== PC O-40:8 ==

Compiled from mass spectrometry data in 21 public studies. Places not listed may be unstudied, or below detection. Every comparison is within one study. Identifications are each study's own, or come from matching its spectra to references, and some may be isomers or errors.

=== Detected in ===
* blood plasma (Homo sapiens) — 3 studies
* heart (Mus musculus) — 3 studies
* lung (Mus musculus) — 2 studies
* blood plasma (Bos taurus) — 1 study
* follicular fluid (Bos taurus) — 1 study
* skeletal muscle (Danio rerio) — 1 study
* bronchoalveolar lavage fluid (Homo sapiens) — 1 study
* iPSC-derived cardiomyocytes (Homo sapiens) — 1 study
* HepG2 cells (Homo sapiens) — 1 study
* prostate cell lines (Homo sapiens) — 1 study
* superior frontal grey matter (Homo sapiens) — 1 study
* superior frontal white matter (Homo sapiens) — 1 study
* superior parietal grey matter (Homo sapiens) — 1 study
* superior parietal white matter (Homo sapiens) — 1 study
* blood serum (Homo sapiens) — 1 study
* HCT116 spheroids (Homo sapiens) — 1 study
* MIA PaCa-2 cells (Homo sapiens) — 1 study
* C2C12 cells (Mus musculus) — 1 study
* lung (Mus musculus with Mycobacterium tuberculosis) — 1 study
* blood plasma (Mus musculus) — 1 study
* mPDAC1 cells (Mus musculus) — 1 study
* pancreatic cancer cells (Mus musculus) — 1 study
* liver (Mus musculus) — 1 study
* brain (Mus musculus) — 1 study

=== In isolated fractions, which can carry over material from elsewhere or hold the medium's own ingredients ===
* skeletal muscle, mitochondria (Mus musculus) — 1 study

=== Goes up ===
* serum of 250-day-old female mice | high fat diet vs control diet, in Chchd10 S55L mutant mice | 1.5× (n=6)
* C2C12 myoblast cells cultured in high-glucose DMEM with 10% fetal calf serum, bulk lipid extracts | DHA vs vehicle control | 1.8× (n=3)
* C2C12 myoblast cells cultured in high-glucose DMEM with 10% fetal calf serum, pools of 50 FACS-sorted cells | DHA vs vehicle control | 1.8× (n=3)
* human HCT 116 colorectal cancer spheroids | cerulenin (IC50, 48 h) vs control | 2× (n=5)
* mouse pancreatic ductal adenocarcinoma mPDAC1 cells cultured in RPMI | alpha-eleostearic acid (50 uM, 24 h) vs vehicle, in RPMI | 15× (n=3)
* mouse pancreatic ductal adenocarcinoma mPDAC1 cells cultured in tumor interstitial fluid medium (TIFM) | alpha-eleostearic acid (50 uM, 24 h) vs vehicle, in TIFM | 41× (n=3)
* mouse pancreatic ductal adenocarcinoma mPDAC1 cells cultured in TIFM supplemented with arginine (1.149 mM) | alpha-eleostearic acid (50 uM, 24 h) vs vehicle, in TIFM plus arginine | 37× (n=3)
* mouse mPDAC1 pancreatic cancer cells cultured in RPMI | tung oil-BSA vs fatty acid-free BSA, cells in RPMI | 4.2× (n=3)
* mouse mPDAC1 pancreatic cancer cells cultured in TIFM (tumor interstitial fluid medium) | tung oil-BSA vs fatty acid-free BSA, cells in TIFM | 27× (n=3)

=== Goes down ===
* hearts of mice | R92W-TnT mutant vs control | 1.6× (n=8)
* heart of 75-day-old mice | CHCHD10 S55L mutant vs wild type, both on control diet | 3.5× (n=8)
* KrasG12D; Trp53-null mouse pancreatic ductal adenocarcinoma cells (mPDAC1) cultured in RPMI-1640 | lipid-depleted vs lipid-replete serum, in RPMI | 2.4× (n=3)